Title: Fkbp5 peptidylprolyl isomerase in Rattus norvegicus

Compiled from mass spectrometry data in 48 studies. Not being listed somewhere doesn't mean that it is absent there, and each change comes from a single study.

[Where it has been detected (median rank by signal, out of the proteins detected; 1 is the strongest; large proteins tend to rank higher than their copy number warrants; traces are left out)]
• INS-1 cells: rank 630 of 5000 (1 study)
• neurointermediate lobe of pituitary: rank 780 of 7400 (2 studies, 570 to 990)
• thymus: rank 740 of 3800 (1 study)
• INS-1E cells: rank 1200 of 10000 (1 study)
• skeletal muscle: rank 740 of 3400 (1 study)
• NR8383 cells: rank 990 of 6000 (1 study)
• heart primordium: rank 1100 of 7200 (1 study)
• bone marrow mesenchymal stromal cells: rank 1100 of 7300 (1 study)
• spinal cord: rank 1200 of 6700 (2 studies, 670 to 1600)
• PC12 cells: rank 1300 of 3700 (2 studies, 870 to 1600)
• kidney: rank 1700 of 6500 (2 studies, 1400 to 2000)
• testis: rank 1400 of 4400 (2 studies, 1100 to 1700)
• cultured neuronal cells: rank 1700 of 6300 (1 study)
• primitive heart tube: rank 1900 of 7100 (1 study)
• R28 cells: rank 1400 of 4200 (1 study)
• lung: rank 2100 of 7600 (2 studies, 1500 to 2800)
• Sertoli cells: rank 1600 of 4400 (1 study)
• spermatids: rank 1700 of 4200 (1 study)
• spermatocytes: rank 1700 of 4300 (1 study)
• ovary: rank 1300 of 2400 (1 study)
• oligodendrocyte precursor cells: rank 1600 of 3400 (1 study)
• submandibular gland: rank 1900 of 4700 (1 study)
• heart left ventricle: rank 1600 of 3100 (2 studies, 1400 to 1800)
• right atrium: rank 2200 of 5700 (1 study)
• kidney tubules: rank 2300 of 5900 (1 study)
• left atrium: rank 2300 of 5600 (1 study)
• glomerulus: rank 2400 of 6200 (1 study)
• heart: rank 2200 of 4600 (3 studies, 1800 to 3000)
• left ventricle: rank 2400 of 5400 (1 study)
• right ventricle: rank 2400 of 5300 (1 study)
• medial prefrontal cortex: rank 2200 of 4500 (1 study)
• hippocampus: rank 2400 of 5200 (6 studies, 1700 to 3600)
• liver: rank 2100 of 3900 (4 studies, 1500 to 2700)
• frontal cortex: rank 2600 of 5800 (2 studies, 2300 to 2900)
• cardiomyocytes: rank 2500 of 4700 (2 studies, 2400 to 2500)
• cortical neurons: rank 2900 of 4700 (1 study)
• medial amygdala: rank 3000 of 4500 (1 study)
• nucleus accumbens: rank 3500 of 5900 (2 studies, 2900 to 4100)

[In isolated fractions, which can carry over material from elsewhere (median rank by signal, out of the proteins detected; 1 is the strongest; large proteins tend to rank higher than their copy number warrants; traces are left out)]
• INS-1E cells, cytoplasm: rank 950 of 6800 (1 study)
• INS-1E cells, membranes: rank 2000 of 9300 (1 study)

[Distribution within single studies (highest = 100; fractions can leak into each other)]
• skeletal muscle 100, testis 62, kidney 52, lung 43
• fractions of INS-1E cells: cytoplasm 100, whole 52, membranes 28, nucleus 7

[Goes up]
• Tbx18 transduction vs GFP transduction — neonatal rat ventricular myocytes in culture — 1.4-fold (n=5)

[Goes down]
• angiotumoroid (tumor cells plus microvascular fragments) vs tumor cell spheroid — angiotumoroids of primary rat breast tumor cells co-cultured with adipose-derived microvascular fragments in low-attachment culture vs spheroids of primary rat breast tumor cells grown in low-attachment culture — 1.6-fold (n=4)
• doxorubicin vs saline — hearts of young Sprague-Dawley rats, males and females pooled — 1.7-fold (n=6)

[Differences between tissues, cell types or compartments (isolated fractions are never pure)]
• membrane fraction vs total lysate — Rattus norvegicus INS-1E cells — 2.3-fold lower (n=3)
• nucleus vs total lysate — Rattus norvegicus INS-1E cells — 7.6-fold lower (n=3)
• leg muscle vs kidney — Rattus norvegicus — 2.1-fold higher (n=4)